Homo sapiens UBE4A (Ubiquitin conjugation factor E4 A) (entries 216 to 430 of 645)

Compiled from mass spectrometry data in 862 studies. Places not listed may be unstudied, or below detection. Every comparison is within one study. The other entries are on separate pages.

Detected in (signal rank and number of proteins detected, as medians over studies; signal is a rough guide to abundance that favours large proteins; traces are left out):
  iPSC-derived endothelial cells [#2500 of 6700 (1 study)]
  HT-29 cells [#2800 of 8300 (4 studies, 2100 to 3200)]
  PLB-985 cells [#2400 of 5900 (1 study)]
  Capan-2 cells [#2200 of 4900 (1 study)]
  ovarian tumor [#2600 of 7300 (3 studies, 2600 to 2900)]
  ML-2 cells [#2400 of 5800 (1 study)]
  lung [#2600 of 7300 (4 studies, 1500 to 3300)]
  osteoblasts [#2600 of 7100 (1 study)]
  frontal cortex [#1900 of 3900 (4 studies, 1600 to 3400)]
  MV4-11 cells [#2500 of 6700 (5 studies, 2100 to 3500)]
  CD4+ T cells [#2700 of 7700 (2 studies, 2100 to 3400)]
  foreskin fibroblasts [#2700 of 7200 (1 study)]
  skeletal muscle fibers [#1800 of 3200 (1 study)]
  T-ALL cells [#2200 of 4800 (2 studies, 1400 to 2900)]
  Panc-1 cells [#2500 of 6600 (5 studies, 1800 to 3400)]
  prostate cancer organoids [#2600 of 7100 (1 study)]
  cultured breast cell line [#2600 of 6900 (1 study)]
  MIA PaCa-2 cells [#2500 of 6100 (7 studies, 1800 to 2700)]
  pericytes [#2500 of 6500 (1 study)]
  brain endothelial cells [#2900 of 8500 (1 study)]
  cardiac endothelial cells [#2900 of 8400 (1 study)]
  HFFF2 cells (Homo sapiens with Human betaherpesvirus 5) [#2600 of 6800 (1 study)]
  brainstem [#2000 of 4000 (1 study)]
  pancreatic stellate cells [#2100 of 4200 (1 study)]
  Mast97 cells [#2900 of 8700 (1 study)]
  RPMI-8226 cells [#2500 of 6200 (2 studies, 2300 to 2700)]
  MEG-01 cells [#2700 of 7300 (2 studies, 2600 to 2800)]
  iPSC-derived astrocytes (Homo sapiens with JC polyomavirus) [#2800 of 7600 (1 study)]
  mesangial cells [#2600 of 6800 (1 study)]
  trophectoderm-like cells [#2900 of 8600 (1 study)]
  GP2d cells [#2500 of 6200 (1 study)]
  hepatocyte spheroids [#1900 of 3700 (1 study)]
  MDA-MB-231 cells [#2300 of 5100 (25 studies, middle half 1800 to 2600)]
  giant cell tumor of bone cells [#2700 of 7000 (1 study)]
  tumor pericytes [#2400 of 5600 (1 study)]
  Ramos cells [#2400 of 5500 (4 studies, 2200 to 3500)]
  ARPE-19 cells [#2600 of 6600 (2 studies, 2400 to 2800)]
  valve interstitial cells [#2800 of 7600 (1 study)]
  SEM cells [#2900 of 8100 (1 study)]
  subcutaneous adipose tissue [#2200 of 4800 (2 studies, 1300 to 3100)]
  NIH:OVCAR-3 cells [#2300 of 4900 (1 study)]
  OCI-AML5 cells [#2500 of 5900 (1 study)]
  DLD-1 cells [#2600 of 6600 (5 studies, 1900 to 3400)]
  peripheral blood mononuclear cells [#2500 of 6100 (4 studies, 2400 to 3900)]
  AsPC-1 cells [#2400 of 5300 (2 studies, 2300 to 2400)]
  vertebra bone marrow [#2400 of 5400 (1 study)]
  Flp-In 293 cells [#2800 of 7700 (1 study)]
  OCI-AML2 cells [#2400 of 5200 (2 studies, 2100 to 2600)]
  osteosarcoma cells [#2700 of 7100 (1 study)]
  substantia nigra [#2300 of 5000 (2 studies, 2100 to 2500)]
  HaCaT cells (Homo sapiens with Human alphaherpesvirus 1) [#2500 of 5800 (1 study)]
  Ewing sarcoma xenograft tumors (Homo sapiens with Mus musculus) [#2400 of 5600 (1 study)]
  VCaP cells [#2600 of 6300 (2 studies, 2300 to 2900)]
  parietal cortex [#2000 of 3700 (1 study)]
  C1R cells [#1600 of 2200 (1 study)]
  MAST109 cells [#3100 of 8700 (1 study)]
  SD-1 cells [#2500 of 5700 (1 study)]
  AML blasts [#2500 of 5800 (2 studies, 2300 to 2700)]
  jejunal enterocytes [#2600 of 6200 (1 study)]
  SK-MEL-147 cells [#2900 of 8000 (1 study)]
  peripheral blood AML blasts [#2400 of 5500 (1 study)]
  adrenal gland [#2600 of 6300 (3 studies, 2200 to 3000)]
  intestinal organoid monolayers (Homo sapiens with microbial community) [#2600 of 6300 (1 study)]
  tumor [#2600 of 6200 (1 study)]
  liver sinusoidal endothelial cells [#2700 of 6800 (1 study)]
  soleus muscle [#2500 of 5800 (1 study)]
  EBC-1 cells [#2300 of 5000 (2 studies, 1700 to 2900)]
  SW480 cells [#2800 of 6900 (7 studies, 1600 to 3200)]
  AMO-1 cells [#2400 of 5300 (1 study)]
  olfactory bulb [#1900 of 3300 (1 study)]
  blood outgrowth endothelial cells [#3100 of 8300 (1 study)]
  HepG2 cells [#2800 of 7000 (16 studies, middle half 2300 to 3100)]
  SIG-M5 cells [#2600 of 5800 (1 study)]
  hESC-derived organoids [#2900 of 7200 (1 study)]
  diffuse intrinsic pontine glioma cells [#2000 of 3300 (1 study)]
  IGROV1 cells [#2400 of 5200 (1 study)]
  cerebral organoids [#2600 of 6100 (6 studies, 2000 to 3300)]
  thoracic aorta [#2800 of 6800 (1 study)]
  OCI-AML3 cells [#2600 of 6000 (1 study)]
  EOL-1 cells [#2600 of 5900 (1 study)]
  colon goblet cells [#2800 of 6800 (1 study)]
  U1 cells (Homo sapiens with Human immunodeficiency virus 1) [#2700 of 6400 (1 study)]
  HEK293 cells [#2900 of 7100 (31 studies, middle half 2400 to 3400)]
  HEK293T cells [#2600 of 5800 (34 studies, middle half 2100 to 2900)]
  CD34+ hematopoietic stem/progenitor cells [#2800 of 7000 (1 study)]
  neural stem cells [#3100 of 8400 (2 studies, 2900 to 3300)]
  cerebellum [#2100 of 3700 (3 studies, 1200 to 2200)]
  KM12C cells [#2800 of 6800 (1 study)]
  liver endothelial cells [#3200 of 8400 (1 study)]
  ES-2 cells [#2400 of 4800 (1 study)]
  HAP1 cells [#2900 of 7100 (11 studies, middle half 2500 to 3200)]
  skull bone marrow [#2300 of 4300 (1 study)]
  aortic endothelial cells [#3200 of 8600 (1 study)]
  lung adenocarcinoma cells [#2900 of 7100 (2 studies, 2500 to 3400)]
  skin [#2200 of 4200 (6 studies, 1800 to 2800)]
  hippocampus [#2400 of 4800 (3 studies, 1800 to 2900)]
  PL-21 cells [#2600 of 5700 (1 study)]
  HFF-1 cells [#2500 of 5400 (3 studies, 1300 to 2900)]
  kidney [#2300 of 4200 (4 studies, 1900 to 2700)]
  BJ fibroblasts [#1700 of 2500 (1 study)]
  colon organoids [#2600 of 5400 (2 studies, 1900 to 3200)]
  neuroepithelial stem cells [#2000 of 3200 (1 study)]
  SK-OV-3 cells [#2400 of 4900 (2 studies, 2300 to 2600)]
  iPSC-derived cardiomyocytes [#2800 of 6400 (4 studies, 2500 to 3800)]
  peripheral blood leukemia cells [#2600 of 5600 (3 studies, 2300 to 2800)]
  brain microvascular endothelial cells [#2600 of 5300 (3 studies, 2400 to 3100)]
  cerebral cortex [#2600 of 5600 (3 studies, 2200 to 2700)]
  bone marrow mesenchymal stem cells [#2600 of 5500 (2 studies)]
  ovarian clear cell carcinoma cells [#2700 of 6100 (1 study)]
  KURAMOCHI cells [#2500 of 5100 (1 study)]
  platelets [#2100 of 3500 (4 studies, 1300 to 2600)]
  iPSC-derived midbrain progenitor cells [#2900 of 6700 (1 study)]
  EA.hy926 cells [#3100 of 7900 (2 studies, 2900 to 3300)]
  pericytes (Homo sapiens with Human immunodeficiency virus 1 with Severe acute respiratory syndrome coronavirus 2) [#2800 of 6500 (1 study)]
  synovial fibroblasts [#2700 of 6000 (1 study)]
  interventricular septum [#2600 of 5400 (1 study)]
  jejunal enteroids [#2900 of 6700 (1 study)]
  pancreatic neuroendocrine neoplasm [#2900 of 7000 (1 study)]
  induced hepatocytes [#2700 of 5900 (1 study)]
  Huh7 cells (Homo sapiens with SARS coronavirus) [#2800 of 6500 (1 study)]
  double-positive cells [#2700 of 5800 (1 study)]
  OV231 cells [#3000 of 7200 (1 study)]
  DU145 cells [#2800 of 6200 (2 studies, 2600 to 2900)]
  bladder cancer cell lines [#2500 of 4900 (1 study)]
  neuroblastoma cells [#2200 of 3800 (1 study)]
  liver [#2500 of 4900 (15 studies, middle half 2200 to 2900)]
  nasal epithelium ALI culture (Homo sapiens with Severe acute respiratory syndrome coronavirus 2) [#2300 of 4300 (1 study)]
  A549-hACE2 cells [#2900 of 6700 (1 study)]
  blood platelets [#2300 of 4100 (1 study)]
  Huh7 cells (Homo sapiens with MERS coronavirus) [#2900 of 6900 (1 study)]
  U2OS cells [#2900 of 6700 (12 studies, middle half 2400 to 3200)]
  NCI-H2030 cells [#2700 of 5600 (2 studies, 1900 to 3400)]
  HPAF-II cells [#2500 of 4900 (1 study)]
  macrophages [#2100 of 3600 (2 studies, 2100 to 2200)]
  high-grade glioma [#2400 of 4600 (1 study)]
  urothelial tumoroids [#2200 of 3800 (1 study)]
  ABC-1 cells [#2100 of 3300 (1 study)]
  pancreatic duct-like organoids [#2600 of 5200 (2 studies, 2400 to 2800)]
  bone marrow mesenchymal stromal cells [#2500 of 4800 (2 studies, 2300 to 2600)]
  KCNR cells [#3400 of 8700 (1 study)]
  skeletal muscle [#2300 of 4200 (3 studies, 1100 to 2800)]
  MO3.13 cells [#2000 of 3200 (1 study)]
  EGI-1 cells [#2700 of 5800 (1 study)]
  HEK293T cells (Homo sapiens with Severe acute respiratory syndrome coronavirus 2) [#2600 of 5200 (1 study)]
  A549 cells (Homo sapiens with Simian adenovirus Y25 with Severe acute respiratory syndrome coronavirus 2) [#2900 of 6400 (1 study)]
  skin organoid epidermis [#3000 of 7100 (1 study)]
  neurons [#2800 of 5800 (1 study)]
  A549-hACE2 cells (Homo sapiens with Severe acute respiratory syndrome coronavirus 2) [#3000 of 6700 (1 study)]
  pericytes (Homo sapiens with Severe acute respiratory syndrome coronavirus 2) [#2900 of 6500 (1 study)]
  articular chondrocytes [#3100 of 7200 (1 study)]
  left ventricle [#2700 of 5600 (4 studies, 2400 to 3000)]
  renal proximal tubular epithelial cells [#3200 of 7500 (1 study)]
  nasal epithelium ALI culture [#2400 of 4300 (1 study)]
  THP-1 macrophages [#2700 of 5500 (5 studies, 1600 to 2800)]
  embryoid bodies [#3100 of 7200 (1 study)]
  dentate gyrus [#2600 of 4900 (1 study)]
  pluripotent stem cells [#2800 of 5600 (1 study)]
  stem cell-derived cerebral organoids [#2700 of 5600 (1 study)]
  pancreas [#2900 of 6300 (2 studies, 2700 to 3200)]
  nasal mucosa [#2300 of 4000 (1 study)]
  SK-BR-3 cells [#2800 of 5700 (2 studies, 1700 to 3800)]
  adipose-derived stem cells [#2000 of 3100 (1 study)]
  induced pluripotent stem cells [#3200 of 7700 (14 studies, middle half 2900 to 3500)]
  HepAD38 cells [#2400 of 4400 (1 study)]
  PEO1 cells [#2900 of 6300 (1 study)]
  NCI-H23 cells [#2900 of 6100 (2 studies, 1700 to 4000)]
  MOLT-4 cells [#2800 of 5600 (2 studies, 2500 to 3000)]
  SKM-1 cells [#2900 of 6000 (1 study)]
  pancreatic cancer cell lines [#2200 of 3500 (1 study)]
  THP-1 cells [#2600 of 5100 (15 studies, middle half 2300 to 3100)]
  olfactory neuroepithelial cells [#2000 of 2900 (1 study)]
  iPSC-derived macrophages [#3200 of 7200 (2 studies, 2500 to 3800)]
  TIG-3 cells [#3000 of 6700 (1 study)]
  monocyte-derived macrophages [#2800 of 5800 (4 studies, 2300 to 3700)]
  glioblastoma primary cells [#2100 of 3200 (1 study)]
  iPSC-derived myoblasts [#2800 of 5700 (1 study)]
  MRC-5 cells [#2900 of 5900 (1 study)]
  MRC-5 cells (Homo sapiens with Simian adenovirus Y25 with Severe acute respiratory syndrome coronavirus 2) [#2900 of 5900 (1 study)]
  MUTZ-3 cells [#2400 of 4200 (1 study)]
  A549 cells (Homo sapiens with Influenza B virus) [#2700 of 5300 (1 study)]
  occipital cortex [#2300 of 3800 (1 study)]
  bile duct [#2600 of 4600 (1 study)]
  craniopharyngioma [#2300 of 3600 (1 study)]
  UPMM2 cells [#2100 of 3000 (1 study)]
  dermal fibroblasts [#2900 of 5800 (6 studies, 2200 to 3900)]
  A375R cells [#2800 of 5600 (1 study)]
  Huh7 xenograft tumor (Homo sapiens with Mus musculus) [#2500 of 4400 (1 study)]
  pancreatic stroma [#2800 of 5300 (1 study)]
  endothelial colony forming cells [#3500 of 8300 (1 study)]
  colorectal tumor [#3400 of 8000 (2 studies, 2900 to 3900)]
  SW1990 cells [#3200 of 7000 (1 study)]
  MCF10A cells [#3200 of 7200 (5 studies, 2100 to 4100)]
  jejunal mucosa [#3000 of 6400 (1 study)]
  HUVEC-CS cells [#2900 of 5900 (1 study)]
  OE33 cells [#2600 of 4600 (2 studies, 2500 to 2600)]
  A549 cells [#3200 of 7300 (18 studies, middle half 2800 to 3400)]
  renal proximal tubular epithelial cells (Homo sapiens with BK polyomavirus) [#3300 of 7500 (1 study)]
  HPNE cells [#2700 of 4900 (1 study)]
  colorectal adenoma [#3000 of 6300 (2 studies, 2900 to 3200)]
  urothelial tumor cells [#2300 of 3700 (1 study)]
  exocrine pancreas [#2900 of 5800 (2 studies, 2700 to 3100)]
  melanoma [#3300 of 7400 (2 studies, 2800 to 3800)]
  stem cell-derived cardiomyocyte aggregates [#2400 of 4000 (1 study)]
  differentiated neurons [#2200 of 3200 (1 study)]
  transplanted colon organoids [#3200 of 6700 (1 study)]
  T cells [#2600 of 4400 (3 studies, 2200 to 3400)]
  ileum [#2300 of 3500 (1 study)]
  KM12SM cells [#3200 of 6700 (1 study)]
  colon mucosa [#2700 of 4900 (1 study)]
  A2780 cells [#3300 of 7300 (3 studies, 3100 to 3800)]
  iPSC-derived cortical neurons [#2900 of 5500 (2 studies, 2700 to 3000)]
  cancer cell lines [#3200 of 6900 (2 studies, 1500 to 4900)]
  blood neutrophils [#2600 of 4300 (5 studies, 1600 to 3000)]
  right atrial appendage [#2400 of 3900 (1 study)]
  iPSC-derived cardiac cells [#3200 of 6800 (1 study)]